## LOC100280624 (Dihydrolipoyllysine-residue succinyltransferase) in Zea mays

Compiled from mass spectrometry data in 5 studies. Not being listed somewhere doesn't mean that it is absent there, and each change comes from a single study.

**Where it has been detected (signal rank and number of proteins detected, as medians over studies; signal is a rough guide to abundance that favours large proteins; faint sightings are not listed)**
- root	#320 of 1600 (2 studies, 220 to 430)
- root (Zea mays with Herbaspirillum seropedicae)	#330 of 1000 (1 study)
- leaf	#780 of 1700 (1 study)

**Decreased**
- leaves of drought-sensitive popcorn inbred line L61 (Zea mays var. everta) | water stress vs well-watered | 1.6× (n=3)
- leaves of drought-tolerant popcorn inbred line L71 (Zea mays var. everta) | water stress vs well-watered | 1.7× (n=3)

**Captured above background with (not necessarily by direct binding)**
- streptavidin pull-downs from shoot apices of maize plants treated with biotin vs streptavidin pull-downs from shoot apices of maize non-transgenic plants treated with biotin | FEA3-TurboID pull-down vs non-transgenic pull-down | 2.1× (n=3)